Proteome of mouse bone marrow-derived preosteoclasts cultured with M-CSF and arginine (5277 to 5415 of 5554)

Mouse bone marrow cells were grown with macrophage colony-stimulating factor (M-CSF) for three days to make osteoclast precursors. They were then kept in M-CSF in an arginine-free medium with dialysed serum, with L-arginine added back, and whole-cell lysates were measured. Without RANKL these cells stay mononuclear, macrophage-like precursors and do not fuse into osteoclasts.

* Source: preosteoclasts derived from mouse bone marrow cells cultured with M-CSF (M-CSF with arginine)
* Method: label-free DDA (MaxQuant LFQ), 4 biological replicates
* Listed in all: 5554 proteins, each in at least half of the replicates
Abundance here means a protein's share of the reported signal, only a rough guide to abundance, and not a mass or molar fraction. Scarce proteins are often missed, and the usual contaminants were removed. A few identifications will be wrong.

{"Rank": 5277, "Gene": "Milr1", "Name": "Allergin-1", "Share (ppm)": 2.8}
{"Rank": 5278, "Gene": "Septin10", "Name": "Septin-10", "Share (ppm)": 2.8}
{"Rank": 5279, "Gene": "Smg9", "Name": "Nonsense-mediated mRNA decay factor SMG9", "Share (ppm)": 2.8}
{"Rank": 5280, "Gene": "Paxip1", "Name": "PAX-interacting protein 1", "Share (ppm)": 2.8}
{"Rank": 5281, "Gene": "Znf330", "Name": "Zinc finger protein 330", "Share (ppm)": 2.8}
{"Rank": 5282, "Gene": "Taf5l", "Name": "TAF5-like RNA polymerase II p300/CBP-associated factor-associated factor 65 kDa subunit 5L", "Share (ppm)": 2.8}
{"Rank": 5283, "Gene": "Tarbp2", "Name": "RISC-loading complex subunit TARBP2", "Share (ppm)": 2.8}
{"Rank": 5284, "Gene": "Shkbp1", "Name": "SH3KBP1-binding protein 1", "Share (ppm)": 2.8}
{"Rank": 5285, "Gene": "Nubpl", "Name": "Iron-sulfur cluster transfer protein NUBPL", "Share (ppm)": 2.8}
{"Rank": 5286, "Gene": "Eif4ebp2", "Name": "Eukaryotic translation initiation factor 4E-binding protein 2", "Share (ppm)": 2.8}
{"Rank": 5287, "Gene": "Hif1an", "Name": "Hypoxia-inducible factor 1-alpha inhibitor", "Share (ppm)": 2.8}
{"Rank": 5288, "Gene": "Ppp1r37", "Name": "Protein phosphatase 1 regulatory subunit 37", "Share (ppm)": 2.8}
{"Rank": 5289, "Gene": "Nktr", "Name": "NK-tumor recognition protein", "Share (ppm)": 2.8}
{"Rank": 5290, "Gene": "Eef1akmt4-Ece2", "Name": "EEF1AKMT4-ECE2 readthrough transcript protein", "Share (ppm)": 2.8}
{"Rank": 5291, "Gene": "Coq8a", "Name": "Atypical kinase COQ8A, mitochondrial", "Share (ppm)": 2.8}
{"Rank": 5292, "Gene": "Zswim8", "Name": "Zinc finger SWIM domain-containing protein 8", "Share (ppm)": 2.8}
{"Rank": 5293, "Gene": "H2-DMa", "Name": "Class II histocompatibility antigen, M alpha chain", "Share (ppm)": 2.8}
{"Rank": 5294, "Gene": "Dcaf11", "Name": "DDB1- and CUL4-associated factor 11", "Share (ppm)": 2.8}
{"Rank": 5295, "Gene": "Nfyb", "Name": "Nuclear transcription factor Y subunit beta", "Share (ppm)": 2.7}
{"Rank": 5296, "Gene": "Smarcad1", "Name": "SWI/SNF-related matrix-associated actin-dependent regulator of chromatin subfamily A containing DEAD/H box 1", "Share (ppm)": 2.7}
{"Rank": 5297, "Gene": "Dgcr8", "Name": "Microprocessor complex subunit DGCR8", "Share (ppm)": 2.7}
{"Rank": 5298, "Gene": "Wdr76", "Name": "WD repeat-containing protein 76", "Share (ppm)": 2.7}
{"Rank": 5299, "Gene": "Sirt6", "Name": "NAD-dependent protein deacylase sirtuin-6", "Share (ppm)": 2.7}
{"Rank": 5300, "Gene": "Mfap2", "Name": "Microfibrillar-associated protein 2", "Share (ppm)": 2.7}
{"Rank": 5301, "Gene": "Rnf214", "Name": "RING finger protein 214", "Share (ppm)": 2.7}
{"Rank": 5302, "Gene": "Med25", "Name": "Mediator of RNA polymerase II transcription subunit 25", "Share (ppm)": 2.7}
{"Rank": 5303, "Gene": "Ptprcap", "Name": "Protein tyrosine phosphatase receptor type C-associated protein", "Share (ppm)": 2.7}
{"Rank": 5304, "Gene": "Ly75", "Name": "Lymphocyte antigen 75", "Share (ppm)": 2.7}
{"Rank": 5305, "Gene": "Cxcr4", "Name": "C-X-C chemokine receptor type 4", "Share (ppm)": 2.7}
{"Rank": 5306, "Gene": "Gp5", "Name": "Platelet glycoprotein V", "Share (ppm)": 2.7}
{"Rank": 5307, "Gene": "Map3k2", "Name": "Mitogen-activated protein kinase kinase kinase 2", "Share (ppm)": 2.7}
{"Rank": 5308, "Gene": "Natd1", "Name": "Protein NATD1", "Share (ppm)": 2.7}
{"Rank": 5309, "Gene": "Pfkfb2", "Name": "6-phosphofructo-2-kinase/fructose-2,6-bisphosphatase 2", "Share (ppm)": 2.7}
{"Rank": 5310, "Gene": "Tmem176a", "Name": "Transmembrane protein 176A", "Share (ppm)": 2.7}
{"Rank": 5311, "Gene": "Sde2", "Name": "Splicing regulator SDE2", "Share (ppm)": 2.7}
{"Rank": 5312, "Gene": "Meaf6", "Name": "Chromatin modification-related protein MEAF6", "Share (ppm)": 2.7}
{"Rank": 5313, "Gene": "Ncoa3", "Name": "Nuclear receptor coactivator 3", "Share (ppm)": 2.7}
{"Rank": 5314, "Gene": "Dvl2", "Name": "Segment polarity protein dishevelled homolog DVL-2", "Share (ppm)": 2.7}
{"Rank": 5315, "Gene": "Map4k3", "Name": "Mitogen-activated protein kinase kinase kinase kinase 3", "Share (ppm)": 2.7}
{"Rank": 5316, "Gene": "Ctdnep1", "Name": "CTD nuclear envelope phosphatase 1", "Share (ppm)": 2.6}
{"Rank": 5317, "Gene": "Foxp1", "Name": "Forkhead box protein P1", "Share (ppm)": 2.6}
{"Rank": 5318, "Gene": "Opa3", "Name": "Optic atrophy 3 protein homolog", "Share (ppm)": 2.6}
{"Rank": 5319, "Gene": "Trim30d", "Name": "Tripartite motif-containing 30D", "Share (ppm)": 2.6}
{"Rank": 5320, "Gene": "Pdcl", "Name": "Phosducin-like protein", "Share (ppm)": 2.6}
{"Rank": 5321, "Gene": "Tsen2", "Name": "tRNA-splicing endonuclease subunit Sen2", "Share (ppm)": 2.6}
{"Rank": 5322, "Gene": "Ehmt1", "Name": "Histone-lysine N-methyltransferase EHMT1", "Share (ppm)": 2.6}
{"Rank": 5323, "Gene": "Arih2", "Name": "E3 ubiquitin-protein ligase ARIH2", "Share (ppm)": 2.6}
{"Rank": 5324, "Gene": "Specc1l", "Name": "Cytospin-A", "Share (ppm)": 2.6}
{"Rank": 5325, "Gene": "Ddx55", "Name": "ATP-dependent RNA helicase DDX55", "Share (ppm)": 2.6}
{"Rank": 5326, "Gene": "Ccpg1", "Name": "Cell cycle progression protein 1", "Share (ppm)": 2.6}
{"Rank": 5327, "Gene": "Nudt7", "Name": "Peroxisomal coenzyme A diphosphatase NUDT7", "Share (ppm)": 2.5}
{"Rank": 5328, "Gene": "Ccny", "Name": "Cyclin-Y", "Share (ppm)": 2.5}
{"Rank": 5329, "Gene": "Kdm1b", "Name": "Lysine-specific histone demethylase 1B", "Share (ppm)": 2.5}
{"Rank": 5330, "Gene": "Fhip1b", "Name": "FHF complex subunit HOOK-interacting protein 1B", "Share (ppm)": 2.5}
{"Rank": 5331, "Gene": "Q8BGC1", "Name": "UPF0489 protein C5orf22 homolog", "Share (ppm)": 2.5}
{"Rank": 5332, "Gene": "Larp4", "Name": "La-related protein 4", "Share (ppm)": 2.5}
{"Rank": 5333, "Gene": "Katna1", "Name": "Katanin p60 ATPase-containing subunit A1", "Share (ppm)": 2.4}
{"Rank": 5334, "Gene": "Abca7", "Name": "ATP-binding cassette sub-family A member 7", "Share (ppm)": 2.4}
{"Rank": 5335, "Gene": "Mrps18c", "Name": "Small ribosomal subunit protein bS18m", "Share (ppm)": 2.4}
{"Rank": 5336, "Gene": "Slc17a5", "Name": "Sialin", "Share (ppm)": 2.4}
{"Rank": 5337, "Gene": "Snx20", "Name": "Sorting nexin-20", "Share (ppm)": 2.4}
{"Rank": 5338, "Gene": "Hdac10", "Name": "Polyamine deacetylase HDAC10", "Share (ppm)": 2.4}
{"Rank": 5339, "Gene": "Zbtb45/Zbtb20", "Name": "Zinc finger and BTB domain-containing protein 45", "Share (ppm)": 2.4}
{"Rank": 5340, "Gene": "Phactr2", "Name": "Phosphatase and actin regulator", "Share (ppm)": 2.4}
{"Rank": 5341, "Gene": "Chchd5", "Name": "Coiled-coil-helix-coiled-coil-helix domain-containing protein 5", "Share (ppm)": 2.4}
{"Rank": 5342, "Gene": "Thap11", "Name": "THAP domain-containing protein 11", "Share (ppm)": 2.4}
{"Rank": 5343, "Gene": "Gtpbp2", "Name": "GTP-binding protein 2", "Share (ppm)": 2.4}
{"Rank": 5344, "Gene": "Map7d3", "Name": "MAP7 domain-containing protein 3", "Share (ppm)": 2.4}
{"Rank": 5345, "Gene": "Trpc4ap", "Name": "Short transient receptor potential channel 4-associated protein", "Share (ppm)": 2.3}
{"Rank": 5346, "Gene": "Lpin1", "Name": "Phosphatidate phosphatase LPIN1", "Share (ppm)": 2.3}
{"Rank": 5347, "Gene": "Mrpl32", "Name": "Large ribosomal subunit protein bL32m", "Share (ppm)": 2.3}
{"Rank": 5348, "Gene": "Cd151", "Name": "CD151 antigen", "Share (ppm)": 2.3}
{"Rank": 5349, "Gene": "Gorasp1", "Name": "Golgi reassembly-stacking protein 1", "Share (ppm)": 2.3}
{"Rank": 5350, "Gene": "Hax1", "Name": "HCLS1-associated protein X-1", "Share (ppm)": 2.3}
{"Rank": 5351, "Gene": "Cenpv", "Name": "Centromere protein V", "Share (ppm)": 2.3}
{"Rank": 5352, "Gene": "Wdr13", "Name": "WD repeat-containing protein 13", "Share (ppm)": 2.3}
{"Rank": 5353, "Gene": "Nudt4/Nudt11/Nudt10", "Name": "Diphosphoinositol polyphosphate phosphohydrolase 2", "Share (ppm)": 2.3}
{"Rank": 5354, "Gene": "Il4i1", "Name": "L-amino-acid oxidase", "Share (ppm)": 2.3}
{"Rank": 5355, "Gene": "Hdac8", "Name": "Histone deacetylase 8", "Share (ppm)": 2.2}
{"Rank": 5356, "Gene": "Kalrn", "Name": "Kalirin", "Share (ppm)": 2.2}
{"Rank": 5357, "Gene": "Jmjd6", "Name": "Bifunctional arginine demethylase and lysyl-hydroxylase JMJD6", "Share (ppm)": 2.2}
{"Rank": 5358, "Gene": "Pomp", "Name": "Proteasome maturation protein", "Share (ppm)": 2.2}
{"Rank": 5359, "Gene": "Tdp2", "Name": "Tyrosyl-DNA phosphodiesterase 2", "Share (ppm)": 2.2}
{"Rank": 5360, "Gene": "Sap30bp", "Name": "SAP30-binding protein", "Share (ppm)": 2.2}
{"Rank": 5361, "Gene": "Aar2", "Name": "Protein AAR2 homolog", "Share (ppm)": 2.2}
{"Rank": 5362, "Gene": "Ss18", "Name": "Protein SSXT", "Share (ppm)": 2.2}
{"Rank": 5363, "Gene": "Ndufaf5", "Name": "Arginine-hydroxylase NDUFAF5, mitochondrial", "Share (ppm)": 2.2}
{"Rank": 5364, "Gene": "Siglec12", "Name": "Sialic acid-binding Ig-like lectin 12", "Share (ppm)": 2.2}
{"Rank": 5365, "Gene": "Tsc22d4", "Name": "TSC22 domain family protein 4", "Share (ppm)": 2.2}
{"Rank": 5366, "Gene": "Utp11", "Name": "Probable U3 small nucleolar RNA-associated protein 11", "Share (ppm)": 2.1}
{"Rank": 5367, "Gene": "Fut11", "Name": "GDP-fucose protein O-fucosyltransferase 4", "Share (ppm)": 2.1}
{"Rank": 5368, "Gene": "Bod1l", "Name": "Biorientation of chromosomes in cell division protein 1-like 1", "Share (ppm)": 2.1}
{"Rank": 5369, "Gene": "Gnptab", "Name": "N-acetylglucosamine-1-phosphotransferase subunits alpha/beta", "Share (ppm)": 2.1}
{"Rank": 5370, "Gene": "Ripk2", "Name": "Receptor-interacting serine/threonine-protein kinase 2", "Share (ppm)": 2.1}
{"Rank": 5371, "Gene": "Rnf7", "Name": "RING-box protein 2", "Share (ppm)": 2.1}
{"Rank": 5372, "Gene": "Fam151b", "Name": "Protein FAM151B", "Share (ppm)": 2.1}
{"Rank": 5373, "Gene": "Gnl3l", "Name": "Guanine nucleotide-binding protein-like 3-like protein", "Share (ppm)": 2.1}
{"Rank": 5374, "Gene": "Cblb", "Name": "E3 ubiquitin-protein ligase CBL-B", "Share (ppm)": 2.1}
{"Rank": 5375, "Gene": "Rnf170", "Name": "E3 ubiquitin-protein ligase RNF170", "Share (ppm)": 2.1}
{"Rank": 5376, "Gene": "Braf", "Name": "Serine/threonine-protein kinase B-raf", "Share (ppm)": 2.1}
{"Rank": 5377, "Gene": "Pot1b", "Name": "Protection of telomeres protein 1", "Share (ppm)": 2.1}
{"Rank": 5378, "Gene": "Lmbrd2", "Name": "G-protein coupled receptor-associated protein LMBRD2", "Share (ppm)": 2.1}
{"Rank": 5379, "Gene": "Trpm7", "Name": "Transient receptor potential cation channel subfamily M member 7", "Share (ppm)": 2.1}
{"Rank": 5380, "Gene": "Tnip1", "Name": "TNFAIP3-interacting protein 1", "Share (ppm)": 2.1}
{"Rank": 5381, "Gene": "Pigo", "Name": "GPI ethanolamine phosphate transferase 3, catalytic subunit", "Share (ppm)": 2.1}
{"Rank": 5382, "Gene": "Men1", "Name": "Menin", "Share (ppm)": 2.1}
{"Rank": 5383, "Gene": "Aktip", "Name": "AKT-interacting protein", "Share (ppm)": 2}
{"Rank": 5384, "Gene": "Cdkn1b", "Name": "Cyclin-dependent kinase inhibitor 1B", "Share (ppm)": 2}
{"Rank": 5385, "Gene": "Cdkal1", "Name": "Threonylcarbamoyladenosine tRNA methylthiotransferase", "Share (ppm)": 2}
{"Rank": 5386, "Gene": "Mettl21A", "Name": "Protein N-lysine methyltransferase METTL21A", "Share (ppm)": 2}
{"Rank": 5387, "Gene": "B3galnt1", "Name": "UDP-GalNAc:beta-1,3-N-acetylgalactosaminyltransferase 1", "Share (ppm)": 2}
{"Rank": 5388, "Gene": "Fscn1", "Name": "Fascin", "Share (ppm)": 2}
{"Rank": 5389, "Gene": "Plaat3", "Name": "Phospholipase A and acyltransferase 3", "Share (ppm)": 2}
{"Rank": 5390, "Gene": "Cdc26", "Name": "Anaphase-promoting complex subunit CDC26", "Share (ppm)": 2}
{"Rank": 5391, "Gene": "Tha1", "Name": "L-threonine aldolase", "Share (ppm)": 2}
{"Rank": 5392, "Gene": "Wfs1", "Name": "Wolframin", "Share (ppm)": 2}
{"Rank": 5393, "Gene": "Abhd5", "Name": "1-acylglycerol-3-phosphate O-acyltransferase ABHD5", "Share (ppm)": 2}
{"Rank": 5394, "Gene": "Rbbp6", "Name": "E3 ubiquitin-protein ligase RBBP6", "Share (ppm)": 2}
{"Rank": 5395, "Gene": "Dpep2", "Name": "Dipeptidase 2", "Share (ppm)": 2}
{"Rank": 5396, "Gene": "Mtmr1", "Name": "Phosphatidylinositol-3-phosphate phosphatase MTMR1", "Share (ppm)": 2}
{"Rank": 5397, "Gene": "Stk17b", "Name": "Serine/threonine-protein kinase 17B", "Share (ppm)": 2}
{"Rank": 5398, "Gene": "Aph1a", "Name": "Gamma-secretase subunit APH-1A", "Share (ppm)": 1.9}
{"Rank": 5399, "Gene": "Arl11", "Name": "ADP-ribosylation factor-like protein 11", "Share (ppm)": 1.9}
{"Rank": 5400, "Gene": "Slc15a3", "Name": "Solute carrier family 15 member 3", "Share (ppm)": 1.9}
{"Rank": 5401, "Gene": "Cyhr1", "Name": "Cysteine and histidine-rich protein 1", "Share (ppm)": 1.9}
{"Rank": 5402, "Gene": "Tox4/Tox3", "Name": "TOX high mobility group box family member 4", "Share (ppm)": 1.9}
{"Rank": 5403, "Gene": "Stard3nl", "Name": "STARD3 N-terminal-like protein", "Share (ppm)": 1.9}
{"Rank": 5404, "Gene": "Ercc2", "Name": "General transcription and DNA repair factor IIH helicase subunit XPD", "Share (ppm)": 1.9}
{"Rank": 5405, "Gene": "Sdhaf4", "Name": "Succinate dehydrogenase assembly factor 4, mitochondrial", "Share (ppm)": 1.9}
{"Rank": 5406, "Gene": "Nod1", "Name": "Nucleotide-binding oligomerization domain-containing protein 1", "Share (ppm)": 1.9}
{"Rank": 5407, "Gene": "Cep128", "Name": "Centrosomal protein of 128 kDa", "Share (ppm)": 1.9}
{"Rank": 5408, "Gene": "Nhsl2", "Name": "NHS-like protein 2", "Share (ppm)": 1.9}
{"Rank": 5409, "Gene": "Slc44a1", "Name": "Choline transporter-like protein 1", "Share (ppm)": 1.9}
{"Rank": 5410, "Gene": "Dtd1", "Name": "D-aminoacyl-tRNA deacylase 1", "Share (ppm)": 1.9}
{"Rank": 5411, "Gene": "Cib1", "Name": "Calcium and integrin-binding protein 1", "Share (ppm)": 1.9}
{"Rank": 5412, "Gene": "Surf2", "Name": "Surfeit locus protein 2", "Share (ppm)": 1.9}
{"Rank": 5413, "Gene": "Derl1", "Name": "Derlin-1", "Share (ppm)": 1.9}
{"Rank": 5414, "Gene": "Ino80", "Name": "Chromatin-remodeling ATPase INO80", "Share (ppm)": 1.9}
{"Rank": 5415, "Gene": "Phyh", "Name": "Phytanoyl-CoA dioxygenase, peroxisomal", "Share (ppm)": 1.8}